## Schizosaccharomyces pombe pps1 (CDP-diacylglycerol--serine O-phosphatidyltransferase) [O94584]

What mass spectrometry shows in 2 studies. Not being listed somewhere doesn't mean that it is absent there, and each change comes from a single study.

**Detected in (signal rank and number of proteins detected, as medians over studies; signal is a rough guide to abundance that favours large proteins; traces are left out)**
* cultured cells | #1800 of 3600 (1 study)

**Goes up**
* phosphate-free medium for 4 h vs before starvation — Schizosaccharomyces pombe whole-cell lysates — 1.5x
* phosphate-free medium for 8 h vs before starvation — Schizosaccharomyces pombe whole-cell lysates — 1.6x
* phosphate-free medium for 12 h vs before starvation — Schizosaccharomyces pombe whole-cell lysates — 1.6x